# alp41, ADP-ribosylation factor-like protein alp41, Schizosaccharomyces pombe

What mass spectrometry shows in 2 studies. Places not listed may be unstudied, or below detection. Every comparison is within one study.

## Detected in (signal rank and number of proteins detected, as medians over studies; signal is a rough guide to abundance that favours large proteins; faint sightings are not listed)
- cultured cells  rank 2300 of 3600 (1 study)

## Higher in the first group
- phosphate-free medium for 8 h vs before starvation, in Schizosaccharomyces pombe whole-cell lysates: 1.5×
- phosphate-free medium for 12 h vs before starvation, in Schizosaccharomyces pombe whole-cell lysates: 1.6×
- phosphate-free medium for 24 h vs before starvation, in Schizosaccharomyces pombe whole-cell lysates: 1.8×